Malate dehydrogenase (C4B63_47g34), Trypanosoma cruzi

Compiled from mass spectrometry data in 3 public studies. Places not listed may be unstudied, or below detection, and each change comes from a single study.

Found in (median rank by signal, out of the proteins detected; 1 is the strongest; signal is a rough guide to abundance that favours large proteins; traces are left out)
cultured cells (Trypanosoma cruzi with Rattus norvegicus) [no. 30 of 3100 (1 study)]
cultured cells [no. 32 of 3200 (1 study)]
trypomastigotes [no. 42 of 2300 (1 study)]

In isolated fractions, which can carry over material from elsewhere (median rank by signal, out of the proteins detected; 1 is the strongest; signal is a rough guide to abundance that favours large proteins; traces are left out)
cultured cells, soluble fraction [no. 110 of 2000 (1 study)]